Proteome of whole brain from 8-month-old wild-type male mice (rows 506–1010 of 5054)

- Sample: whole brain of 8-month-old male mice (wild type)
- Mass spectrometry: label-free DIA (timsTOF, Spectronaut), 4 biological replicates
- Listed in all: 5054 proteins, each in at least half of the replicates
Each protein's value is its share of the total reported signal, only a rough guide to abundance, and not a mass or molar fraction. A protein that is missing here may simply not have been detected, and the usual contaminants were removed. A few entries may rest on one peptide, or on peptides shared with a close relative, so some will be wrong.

symbol	protein name	share (ppm)
Auh	Methylglutaconyl-CoA hydratase, mitochondrial	330
Pcbp1	Poly(rC)-binding protein 1	330
Cpne6	Copine-6	330
Map4	Microtubule-associated protein 4	330
Ptpa	Serine/threonine-protein phosphatase 2A activator	330
Ddx1	ATP-dependent RNA helicase DDX1	330
Cd47	Integrin-associated protein	330
Aars1	Alanine--tRNA ligase, cytoplasmic	330
Pdxk	Pyridoxal kinase	320
Srsf1	Serine/arginine-rich splicing factor 1	320
Ckap5	Cytoskeleton-associated protein 5	320
Pals2	Protein PALS2	320
Vcl	Vinculin	320
Cadm3	Cell adhesion molecule 3	320
Dglucy	D-glutamate cyclase, mitochondrial	320
Usp9x	Ubiquitin carboxyl-terminal hydrolase 9X	320
Aldh1a1	Aldehyde dehydrogenase 1A1	320
Hras	GTPase HRas	320
Hspa2	Heat shock-related 70 kDa protein 2	320
Pfn2	Profilin-2	320
Atp6v1f	V-type proton ATPase subunit F	320
Cmpk1	UMP-CMP kinase	310
Syngr1	Synaptogyrin-1	310
Rph3a	Rabphilin-3A	310
Pdcd6ip	Programmed cell death 6-interacting protein	310
Gstm5	Glutathione S-transferase Mu 5	310
Ddx39b	Spliceosome RNA helicase Ddx39b	310
L1cam	L1 cell adhesion molecule	310
Icam5	Intercellular adhesion molecule 5	310
Akr1a1	Aldo-keto reductase family 1 member A1	310
Ckm	Creatine kinase M-type	310
Rtn1	Reticulon-1	310
Dst	Dystonin	310
Pak3	Serine/threonine-protein kinase PAK 3	310
Tom1l2	TOM1-like protein 2	310
Gnas	Guanine nucleotide-binding protein G(s) subunit alpha isoforms short	310
Ogt	UDP-N-acetylglucosamine--peptide N-acetylglucosaminyltransferase 110 kDa subunit	310
Ca14	Carbonic anhydrase 14	310
Atp2b3	Calcium-transporting ATPase	310
Nrcam	Neuronal cell adhesion molecule	300
Mpp2	MAGUK p55 subfamily member 2	300
Napa	Alpha-soluble NSF attachment protein	300
Cplx2	Complexin-2	300
Dnajc6	Auxilin	300
Hnrnpa1	Heterogeneous nuclear ribonucleoprotein A1	300
Mtch2	Mitochondrial carrier homolog 2	300
Hprt1	Hypoxanthine-guanine phosphoribosyltransferase	300
H1-4	Histone H1.4	300
Lgi1	Leucine-rich glioma-inactivated protein 1	300
Pak1	Non-specific serine/threonine protein kinase	300
Ndufs4	NADH dehydrogenase [ubiquinone] iron-sulfur protein 4, mitochondrial	300
Camk2d	Calcium/calmodulin-dependent protein kinase	300
Ddb1	DNA damage-binding protein 1	300
Tpp2	Tripeptidyl-peptidase 2	300
Pabpc1	Polyadenylate-binding protein 1	300
Cadm4	Cell adhesion molecule 4	300
Acp1	Low molecular weight phosphotyrosine protein phosphatase	300
Ganab	Neutral alpha-glucosidase AB	300
Lasp1	LIM and SH3 domain protein 1	290
Rpl4	Large ribosomal subunit protein uL4	290
Yars1	Tyrosine--tRNA ligase, cytoplasmic	290
Homer1	Homer protein homolog 1	290
Sfxn5	Sideroflexin-5	290
Slc1a3	Excitatory amino acid transporter 1	290
Trim2	Tripartite motif-containing protein 2	290
Camkv	CaM kinase-like vesicle-associated protein	290
Myl6	Myosin light polypeptide 6	290
Rplp2	Large ribosomal subunit protein P2	290
Cttn	Src substrate cortactin	290
Gatd3	Glutamine amidotransferase-like class 1 domain-containing protein 3, mitochondrial	290
Dnaja2	DnaJ homolog subfamily A member 2	290
Ndufc2	NADH dehydrogenase [ubiquinone] 1 subunit C2	290
Lamb2	Laminin subunit beta-2	290
Atpif1	ATP synthase F1 subunit epsilon	290
Epb41l2	Band 4.1-like protein 2	280
Ndufs7	NADH dehydrogenase [ubiquinone] iron-sulfur protein 7, mitochondrial	280
Hyou1	Hypoxia up-regulated protein 1	280
Atp2b4	Calcium-transporting ATPase	280
Ahcy	Adenosylhomocysteinase	280
Myo18a	Myo18a protein	280
Atic	Bifunctional purine biosynthesis protein ATIC	280
Gpd1l	Glycerol-3-phosphate dehydrogenase 1-like protein	280
Mthfd1	C-1-tetrahydrofolate synthase, cytoplasmic	270
Prxl2a	Peroxiredoxin-like 2A	270
Hspg2	Basement membrane-specific heparan sulfate proteoglycan core protein	270
Pura	Transcriptional activator protein Pur-alpha	270
Prkcb	Protein kinase C beta type	270
Maoa	Amine oxidase [flavin-containing] A	270
Snap47	Synaptosomal-associated protein 47	270
Cpne5	Copine-5	270
Cap1	Adenylyl cyclase-associated protein 1	270
Hnrnpc	Heterogeneous nuclear ribonucleoproteins C1/C2	270
Pde1b	Dual specificity calcium/calmodulin-dependent 3',5'-cyclic nucleotide phosphodiesterase 1B	270
Ctnna2	Catenin alpha-2	270
Tppp3	Tubulin polymerization-promoting protein family member 3	270
Vapa	Vesicle-associated membrane protein-associated protein A	270
Ndufb5	NADH dehydrogenase [ubiquinone] 1 beta subcomplex subunit 5, mitochondrial	270
Akr1b1	Aldo-keto reductase family 1 member B1	270
Alcam	Activated leukocyte cell adhesion molecule	270
Prkar2b	cAMP-dependent protein kinase type II-beta regulatory subunit	270
Skp1	S-phase kinase-associated protein 1	260
Nsfl1c	NSFL1 cofactor p47	260
Pafah1b1	Platelet-activating factor acetylhydrolase IB subunit beta	260
Ctnnb1	Catenin beta-1	260
Kif1a	Kinesin-like protein KIF1A	260
Enpp6	Glycerophosphocholine cholinephosphodiesterase ENPP6	260
Hnrnpm	Heterogeneous nuclear ribonucleoprotein M	260
Kif2a	Kinesin-like protein KIF2A	260
Idh2	Isocitrate dehydrogenase [NADP], mitochondrial	260
Pcmt1	Protein-L-isoaspartate(D-aspartate) O-methyltransferase	260
Pgm2l1	Glucose 1,6-bisphosphate synthase	260
Ehd1	EH domain-containing protein 1	260
Tmod2	Tropomodulin-2	260
Dync1li1	Cytoplasmic dynein 1 light intermediate chain 1	260
Hdhd2	Haloacid dehalogenase-like hydrolase domain-containing protein 2	260
Ndufb8	NADH dehydrogenase [ubiquinone] 1 beta subcomplex subunit 8, mitochondrial	260
Slc1a6	Excitatory amino acid transporter 4	260
Khsrp	Far upstream element-binding protein 2	260
Tln1	Talin-1	260
Eef1d	Elongation factor 1-delta	260
Sv2b	Synaptic vesicle glycoprotein 2B	260
Synpo	Synaptopodin	260
Uqcrh	Cytochrome b-c1 complex subunit 6, mitochondrial	260
Pitpnm1	Membrane-associated phosphatidylinositol transfer protein 1	260
Ppid	Peptidyl-prolyl cis-trans isomerase D	260
Grhpr	Glyoxylate reductase/hydroxypyruvate reductase	260
Cisd1	CDGSH iron-sulfur domain-containing protein 1	250
Rhoa	Transforming protein RhoA	250
Rps25	Small ribosomal subunit protein eS25	250
Ppp1cc	Serine/threonine-protein phosphatase PP1-gamma catalytic subunit	250
Vat1	Synaptic vesicle membrane protein VAT-1 homolog	250
Ndufa8	NADH dehydrogenase [ubiquinone] 1 alpha subcomplex subunit 8	250
Ncald	Neurocalcin-delta	250
Agl	4-alpha-glucanotransferase	250
Adam22	Disintegrin and metalloproteinase domain-containing protein 22	250
Abr	Active breakpoint cluster region-related protein	250
Pdxp	Chronophin	250
Cotl1	Coactosin-like protein	250
Rps18	Small ribosomal subunit protein uS13	250
Eef1b	Elongation factor 1-beta	250
Cntn2	Contactin-2	250
Atp8a1	Phospholipid-transporting ATPase IA	250
Etfa	Electron transfer flavoprotein subunit alpha, mitochondrial	250
Rps3	Small ribosomal subunit protein uS3	250
Ptprd	Receptor-type tyrosine-protein phosphatase delta	250
Pde2a	Phosphodiesterase	250
Ndufs8	NADH dehydrogenase [ubiquinone] iron-sulfur protein 8, mitochondrial	250
Myo1d	Unconventional myosin-Id	250
Idh1	Isocitrate dehydrogenase [NADP] cytoplasmic	240
Rab2b	Ras-related protein Rab-2B	240
Cpe	Carboxypeptidase E	240
Ddx3x	ATP-dependent RNA helicase DDX3X	240
Shank3	SH3 and multiple ankyrin repeat domains protein 3	240
Cdc42	Cell division control protein 42 homolog	240
Reep5	Receptor expression-enhancing protein	240
Acsbg1	Long-chain-fatty-acid--CoA ligase ACSBG1	240
Dhx9	RNA helicase	240
Sbf1	Myotubularin-related protein 5	240
Rack1	Small ribosomal subunit protein RACK1	240
Ehd3	EH domain-containing protein 3	240
Lonp1	Lon protease homolog, mitochondrial	240
G6pdx	Glucose-6-phosphate 1-dehydrogenase X	240
Rpl6	Large ribosomal subunit protein eL6	240
Arpc5l	Actin-related protein 2/3 complex subunit 5-like protein	240
Eps15l1	Epidermal growth factor receptor substrate 15-like 1	240
Pdhx	Pyruvate dehydrogenase protein X component, mitochondrial	240
Fah	Fumarylacetoacetase	240
Serpina3k	Serine protease inhibitor A3K	240
Ap3d1	AP-3 complex subunit delta-1	240
Pls3	Plastin-3	240
Pkp4	Plakophilin-4	240
Hp1bp3	Heterochromatin protein 1-binding protein 3	240
Caskin1	Caskin-1	240
Dlg3	Disks large homolog 3	230
Pitpna	Phosphatidylinositol transfer protein alpha isoform	230
Ppfia3	Liprin-alpha-3	230
Pgp	Glycerol-3-phosphate phosphatase	230
Ptges3	Prostaglandin E synthase 3	230
Klc1	Kinesin light chain	230
Clasp2	CLIP-associating protein 2	230
Lmnb1	Lamin-B1	230
Syncrip	Heterogeneous nuclear ribonucleoprotein Q	230
Nt5c	5'(3')-deoxyribonucleotidase, cytosolic type	230
Rpl7	Large ribosomal subunit protein uL30	230
Atp1b3	Sodium/potassium-transporting ATPase subunit beta-3	230
Gria2	Glutamate receptor 2	230
Actr1a	Alpha-centractin	230
Aldh7a1	Alpha-aminoadipic semialdehyde dehydrogenase	230
Arhgef2	Rho guanine nucleotide exchange factor 2	230
Acaa2	3-ketoacyl-CoA thiolase, mitochondrial	230
Cyfip2	Cytoplasmic FMR1-interacting protein 2	230
Tpm1	Tropomyosin alpha-1 chain	230
Rab5c	Ras-related protein Rab-5C	230
Serpinb1a	Leukocyte elastase inhibitor A	230
Tanc2	Protein TANC2	220
Nnt	NAD(P) transhydrogenase, mitochondrial	220
Snd1	Staphylococcal nuclease domain-containing protein 1	220
Me1	NADP-dependent malic enzyme	220
Trim28	Transcription intermediary factor 1-beta	220
Rps4x	Small ribosomal subunit protein eS4	220
Slc2a3	Solute carrier family 2, facilitated glucose transporter member 3	220
Actn2	Alpha-actinin-2	220
Camk2g	Calcium/calmodulin-dependent protein kinase type II subunit gamma	220
Gna13	Guanine nucleotide-binding protein subunit alpha-13	220
Slc17a6	Vesicular glutamate transporter 2	220
Eea1	Early endosome antigen 1	220
Psma7	Proteasome subunit alpha type-7	220
Rasal1	RasGAP-activating-like protein 1	220
Atp5mg	ATP synthase F(0) complex subunit g, mitochondrial	220
Nipsnap2	Glioblastoma amplified sequence	220
Clu	Clusterin	220
Endod1	Endonuclease domain-containing 1 protein	220
Ndufs6	NADH dehydrogenase [ubiquinone] iron-sulfur protein 6, mitochondrial	220
Gad2	Glutamate decarboxylase 2	220
St13	Hsc70-interacting protein	220
Rplp0	Large ribosomal subunit protein uL10	220
Acadl	Long-chain specific acyl-CoA dehydrogenase, mitochondrial	220
Naxe	NAD(P)H-hydrate epimerase	220
Rpn1	Dolichyl-diphosphooligosaccharide--protein glycosyltransferase subunit 1	220
Mthfd1l	Monofunctional C1-tetrahydrofolate synthase, mitochondrial	220
Ctsb	Cathepsin B	220
Lamc1	Laminin subunit gamma-1	220
Cse1l	Exportin-2	220
Ola1	Obg-like ATPase 1	220
Txnl1	Thioredoxin-like protein 1	210
Pcca	Propionyl-CoA carboxylase alpha chain, mitochondrial	210
Psmc3	26S proteasome regulatory subunit 6A	210
Taldo1	Transaldolase	210
Slc2a1	Solute carrier family 2, facilitated glucose transporter member 1	210
Lta4h	Leukotriene A-4 hydrolase	210
Oat	Ornithine aminotransferase, mitochondrial	210
Sirpa	Tyrosine-protein phosphatase non-receptor type substrate 1	210
Ca8	Carbonic anhydrase-related protein	210
Sccpdh	Saccharopine dehydrogenase-like oxidoreductase	210
Kcnab2	Voltage-gated potassium channel subunit beta-2	210
Cadm1	Cell adhesion molecule 1	210
Rab14	Ras-related protein Rab-14	210
Nap1l4	Nucleosome assembly protein 1-like 4	210
Ak3	GTP:AMP phosphotransferase AK3, mitochondrial	210
Epdr1	Mammalian ependymin-related protein 1	210
Pgd	6-phosphogluconate dehydrogenase, decarboxylating	210
Map2k1	Dual specificity mitogen-activated protein kinase kinase 1	210
Wars1	Tryptophan--tRNA ligase, cytoplasmic	210
Cntnap2	Contactin-associated protein-like 2	210
Abi2	Abl interactor 2	210
Ndufb9	NADH dehydrogenase [ubiquinone] 1 beta subcomplex subunit 9	210
Srsf3	Serine/arginine-rich splicing factor 3	210
Serpina1b	Alpha-1-antitrypsin 1-2	210
Prkar2a	cAMP-dependent protein kinase type II-alpha regulatory subunit	210
Rps28	Small ribosomal subunit protein eS28	210
Pccb	Propionyl-CoA carboxylase beta chain, mitochondrial	210
Nbea	Neurobeachin	210
Vars1	Valine--tRNA ligase	200
Vamp2	Vesicle-associated membrane protein 2	200
Septin6	Septin-6	200
Vat1l	Synaptic vesicle membrane protein VAT-1 homolog-like	200
Dstn	Destrin	200
Cnrip1	CB1 cannabinoid receptor-interacting protein 1	200
Acad9	Complex I assembly factor ACAD9, mitochondrial	200
Tst	Thiosulfate sulfurtransferase	200
Ubr4	E3 ubiquitin-protein ligase UBR4	200
Hpcal1	Hippocalcin-like protein 1	200
Rabggta	Geranylgeranyl transferase type-2 subunit alpha	200
2900026A02Rik	RIKEN cDNA 2900026A02 gene	200
Ap2s1	AP-2 complex subunit sigma	200
Inpp4a	Phosphatidylinositol-3,4-bisphosphate 4-phosphatase	200
Plxna4	Plexin-A4	200
Ctnna1	Catenin alpha-1	200
Phyhip	Phytanoyl-CoA hydroxylase-interacting protein	200
Ugp2	UTP--glucose-1-phosphate uridylyltransferase	200
Ndufb4	NADH dehydrogenase [ubiquinone] 1 beta subcomplex subunit 4	200
Spr	Sepiapterin reductase	200
Scamp5	Secretory carrier-associated membrane protein 5	200
Eprs1	Bifunctional glutamate/proline--tRNA ligase	200
Glrx3	Glutaredoxin-3	200
Lin7a	Protein lin-7 homolog A	200
Ndrg3	Protein NDRG3	200
Hnrnpf	Heterogeneous nuclear ribonucleoprotein F	200
Psmd2	26S proteasome non-ATPase regulatory subunit 2	200
Kctd12	BTB/POZ domain-containing protein KCTD12	200
Eif5a	Eukaryotic translation initiation factor 5A-1	200
Gpr158	Metabotropic glycine receptor	200
Psmd1	26S proteasome non-ATPase regulatory subunit 1	200
Gmps	GMP synthase [glutamine-hydrolyzing]	200
Gng12	Guanine nucleotide-binding protein G(I)/G(S)/G(O) subunit gamma-12	200
Septin9	Septin-9	200
Psmd11	26S proteasome non-ATPase regulatory subunit 11	200
C1qbp	Complement component 1 Q subcomponent-binding protein, mitochondrial	200
Mapk3	Mitogen-activated protein kinase 3	200
Rps3a	Small ribosomal subunit protein eS1	190
Nherf1	Na(+)/H(+) exchange regulatory cofactor NHE-RF1	190
Sfpq	Splicing factor, proline- and glutamine-rich	190
Shank1	SH3 and multiple ankyrin repeat domains protein 1	190
Mtx2	Metaxin-2	190
Coro1c	Coronin-1C	190
Madd	MAP kinase-activating death domain protein	190
Myh14	Myosin-14	190
Relch	RAB11-binding protein RELCH	190
Capn2	Calpain-2 catalytic subunit	190
Clasp1	CLIP-associating protein 1	190
Pex5l	PEX5-related protein	190
Aco1	Cytoplasmic aconitate hydratase	190
Nap1l1	Nucleosome assembly protein 1-like 1	190
Gprin1	G protein-regulated inducer of neurite outgrowth 1	190
Git1	ARF GTPase-activating protein GIT1	190
Afg3l2	Mitochondrial inner membrane m-AAA protease component AFG3L2	190
Cul3	Cullin-3	190
Atl1	Atlastin-1	190
Gsta4	Glutathione S-transferase A4	190
Ipo5	Importin-5	190
Clip2	CAP-Gly domain-containing linker protein 2	190
Flot1	Flotillin-1	190
Plpbp	Pyridoxal phosphate homeostasis protein	190
Tardbp	TAR DNA-binding protein 43	190
Gnaz	Guanine nucleotide-binding protein G(z) subunit alpha	190
Arpc2	Actin-related protein 2/3 complex subunit 2	190
Kcna1	Potassium voltage-gated channel subfamily A member 1	190
Hars1	Histidine--tRNA ligase, cytoplasmic	190
Hadh	Hydroxyacyl-coenzyme A dehydrogenase, mitochondrial	190
Lancl1	Glutathione S-transferase LANCL1	190
Nars1	Asparagine--tRNA ligase, cytoplasmic	190
Iars2	Isoleucine--tRNA ligase, mitochondrial	190
Rnh1	Ribonuclease inhibitor	190
Ppme1	Protein phosphatase methylesterase 1	190
Mapre2	Microtubule-associated protein RP/EB family member 2	190
Eif3a	Eukaryotic translation initiation factor 3 subunit A	190
Lxn	Latexin	190
Prkca	Protein kinase C	190
Arhgap1	Rho GTPase-activating protein 1	190
Kif21a	Kinesin-like protein KIF21A	190
Add3	Gamma-adducin	190
Dmtn	Dematin	180
Bcat1	Branched-chain-amino-acid aminotransferase	180
Thop1	Thimet oligopeptidase	180
Cask	Peripheral plasma membrane protein CASK	180
Rala	Ras-related protein Ral-A	180
Pea15	Astrocytic phosphoprotein PEA-15	180
Ube2o	(E3-independent) E2 ubiquitin-conjugating enzyme UBE2O	180
Htt	Huntingtin	180
Cops4	COP9 signalosome complex subunit 4	180
Hnrnpul2	Heterogeneous nuclear ribonucleoprotein U-like protein 2	180
Itsn1	Intersectin-1	180
Psmc2	26S proteasome regulatory subunit 7	180
Fus	RNA-binding protein FUS	180
Get3	ATPase GET3	180
Ppp1r1b	Protein phosphatase 1 regulatory subunit 1B	180
Coro2b	Coronin-2B	180
Rab2a	Ras-related protein Rab-2A	180
Csnk2a1	Casein kinase II subunit alpha	180
Rap2a	Ras-related protein Rap-2a	180
Ahsa1	Activator of 90 kDa heat shock protein ATPase homolog 1	180
Ptk2b	Protein-tyrosine kinase 2-beta	180
Flot2	Flotillin-2	180
Abhd12	Lysophosphatidylserine lipase ABHD12	180
Fyn	Tyrosine-protein kinase Fyn	180
Vav3	Guanine nucleotide exchange factor VAV3	180
Septin4	Septin-4	180
Uso1	General vesicular transport factor p115	180
Rab6b	Ras-related protein Rab-6B	180
Nudc	Nuclear migration protein nudC	180
Rhob	Rho-related GTP-binding protein RhoB	180
Gad1	Glutamate decarboxylase 1	180
Etfdh	Electron transfer flavoprotein-ubiquinone oxidoreductase, mitochondrial	180
Grk2	Beta-adrenergic receptor kinase 1	180
Prpf8	Pre-mRNA-processing-splicing factor 8	180
Gsk3b	Glycogen synthase kinase-3 beta	180
Arl3	ADP-ribosylation factor-like protein 3	180
Flna	Filamin-A	180
Acadvl	Very long-chain specific acyl-CoA dehydrogenase, mitochondrial	180
Gak	Cyclin-G-associated kinase	180
Hsd17b10	17beta-hydroxysteroid dehydrogenase type 10/short chain L-3-hydroxyacyl-CoA dehydrogenase	180
Cit	Citron Rho-interacting kinase	180
Slc12a2	Solute carrier family 12 member 2	170
Sorbs2	Sorbin and SH3 domain-containing protein 2	170
Dnm2	Dynamin GTPase	170
Actr2	Actin-related protein 2	170
Pip5k1c	Phosphatidylinositol 4-phosphate 5-kinase type-1 gamma	170
Mpp3	MAGUK p55 subfamily member 3	170
Atp6v1d	V-type proton ATPase subunit D	170
Cdh2	Cadherin-2	170
Mgll	Monoglyceride lipase	170
Ctnnd2	Catenin delta-2	170
Cd81	CD81 antigen	170
Uqcrq	Cytochrome b-c1 complex subunit 8	170
Grb2	Growth factor receptor-bound protein 2	170
Farsb	Phenylalanine--tRNA ligase beta subunit	170
Gars1	Glycine--tRNA ligase	170
Rgs7	Regulator of G-protein-signaling 7	170
Atp2a3	Sarcoplasmic/endoplasmic reticulum calcium ATPase 3	170
Nckipsd	NCK-interacting protein with SH3 domain	170
Erc2	ERC protein 2	170
Psmc1	26S proteasome regulatory subunit 4	170
Wasf1	Actin-binding protein WASF1	170
Copa	Coatomer subunit alpha	170
Gnl1	Guanine nucleotide-binding protein-like 1	170
Grin1	Glutamate receptor	170
Bag6	Large proline-rich protein BAG6	170
Nf1	Neurofibromin	170
Srgap3	SLIT-ROBO Rho GTPase-activating protein 3	170
Adss2	Adenylosuccinate synthetase isozyme 2	170
Ncam2	Neural cell adhesion molecule 2	170
Pck2	Phosphoenolpyruvate carboxykinase [GTP], mitochondrial	170
Dars1	Aspartate--tRNA ligase, cytoplasmic	170
Gcn1	Stalled ribosome sensor GCN1	170
Prkce	Protein kinase C epsilon type	170
Rab1b	Ras-related protein Rab-1B	170
Pgls	6-phosphogluconolactonase	170
Anxa7	Annexin A7	170
Slc32a1	Vesicular inhibitory amino acid transporter	170
Psmb2	Proteasome subunit beta type-2	170
Apoo	MICOS complex subunit Mic26	170
Snx1	Sorting nexin-1	170
Ndufb6	NADH dehydrogenase [ubiquinone] 1 beta subcomplex subunit 6	170
Pacs1	Phosphofurin acidic cluster sorting protein 1	170
Blvra	Biliverdin reductase A	160
S100b	Protein S100-B	160
Lancl2	LanC-like protein 2	160
Ptpn11	Tyrosine-protein phosphatase non-receptor type 11	160
Hibadh	3-hydroxyisobutyrate dehydrogenase, mitochondrial	160
Cacna2d2	Voltage-dependent calcium channel subunit alpha-2/delta-2	160
Nt5dc3	5'-nucleotidase domain-containing protein 3	160
Acyp1	Acylphosphatase-1	160
Ndufab1	Acyl carrier protein, mitochondrial	160
Arfgap1	ADP-ribosylation factor GTPase-activating protein 1	160
Fkbp2	Peptidyl-prolyl cis-trans isomerase FKBP2	160
Eftud2	116 kDa U5 small nuclear ribonucleoprotein component	160
Aldh9a1	4-trimethylaminobutyraldehyde dehydrogenase	160
Aifm1	Apoptosis-inducing factor 1, mitochondrial	160
Scn2a	Sodium channel protein type 2 subunit alpha	160
Fbxo2	F-box only protein 2	160
Adh5	Alcohol dehydrogenase class-3	160
Rps19	Small ribosomal subunit protein eS19	160
Pdia6	Protein disulfide-isomerase A6	160
Gng3	Guanine nucleotide-binding protein G(I)/G(S)/G(O) subunit gamma-3	160
Rpl7a	Large ribosomal subunit protein eL8	160
Ppm1e	Protein phosphatase 1E	160
Prph	Peripherin	160
Acat2	Acetyl-CoA acetyltransferase, cytosolic	160
Hdlbp	Vigilin	160
Cops2	COP9 signalosome complex subunit 2	160
Prep	Prolyl endopeptidase	160
Huwe1	E3 ubiquitin-protein ligase HUWE1	160
Maob	Amine oxidase [flavin-containing] B	160
Shank2	SH3 and multiple ankyrin repeat domains protein 2	160
Echs1	Enoyl-CoA hydratase, mitochondrial	160
Acsf2	Medium-chain acyl-CoA ligase ACSF2, mitochondrial	160
Slc17a7	Vesicular glutamate transporter 1	160
Psmd13	26S proteasome non-ATPase regulatory subunit 13	160
Bphl	Serine hydrolase BPHL	160
Mtcl3	Microtubule cross-linking factor 3	160
Rps8	Small ribosomal subunit protein eS8	160
Myh11	Myosin-11	160
Snrnp200	U5 small nuclear ribonucleoprotein 200 kDa helicase	160
Coro1b	Coronin-1B	160
Rpl10a	Ribosomal protein	160
Arpc3	Actin-related protein 2/3 complex subunit 3	160
Rplp1	Large ribosomal subunit protein P1	150
Jakmip1	Janus kinase and microtubule-interacting protein 1	150
Rpl13	Large ribosomal subunit protein eL13	150
Psma5	Proteasome subunit alpha type-5	150
Acan	Aggrecan core protein	150
Ptprs	Receptor-type tyrosine-protein phosphatase S	150
RTRAF	RNA transcription, translation and transport factor protein	150
Dbnl	Drebrin-like protein	150
Trap1	Heat shock protein 75 kDa, mitochondrial	150
Kiaa0513	Uncharacterized protein KIAA0513	150
Isyna1	Inositol-3-phosphate synthase 1	150
Psma1	Proteasome subunit alpha type-1	150
Slc6a1	Sodium- and chloride-dependent GABA transporter 1	150
Fahd2a	Oxaloacetate tautomerase Fahd2a, mitochondrial	150
Strap	Serine-threonine kinase receptor-associated protein	150
Gsn	Gelsolin	150
Mtor	Serine/threonine-protein kinase mTOR	150
Crk	Adapter molecule crk	150
Hmgb1	High mobility group protein B1	150
Cend1	Cell cycle exit and neuronal differentiation protein 1	150
Slc8a1	Na(+)/Ca(2+)-exchange protein 1	150
Acot13	Acyl-coenzyme A thioesterase 13	150
Erp29	Endoplasmic reticulum resident protein 29	150
Rpl3	Large ribosomal subunit protein uL3	150
Lrrc7	Leucine-rich repeat-containing protein 7	150
Upf2	Regulator of nonsense transcripts 2	150
Usp14	Ubiquitin carboxyl-terminal hydrolase 14	150
Cfl2	Cofilin-2	150
Ndufa7	NADH dehydrogenase [ubiquinone] 1 alpha subcomplex subunit 7	150
Psmc6	26S proteasome regulatory subunit 10B	150
Kif5b	Kinesin-1 heavy chain	150
Nono	Non-POU domain-containing octamer-binding protein	150
Stx12	Syntaxin-12	150
Trim3	Tripartite motif-containing protein 3	150
Ddx17	Probable ATP-dependent RNA helicase DDX17	150
Gsto1	Glutathione S-transferase omega-1	150
Rps12	Small ribosomal subunit protein eS12	150
Prkar1a	cAMP-dependent protein kinase type I-alpha regulatory subunit	150
Ahcyl1	S-adenosylhomocysteine hydrolase-like protein 1	150
Septin2	Septin-2	150
Rap1gap	Rap1 GTPase-activating protein 1	150
Hibch	3-hydroxyisobutyryl-CoA hydrolase, mitochondrial	150
Ass1	Argininosuccinate synthase	150
Iars1	Isoleucine--tRNA ligase, cytoplasmic	150
Stxbp5	Syntaxin-binding protein 5	150
Dnaja1	DnaJ homolog subfamily A member 1	150
Pafah1b3	Platelet-activating factor acetylhydrolase IB subunit alpha1	150
Mobp	Myelin-associated oligodendrocyte basic protein	150
Wdr37	WD repeat-containing protein 37	140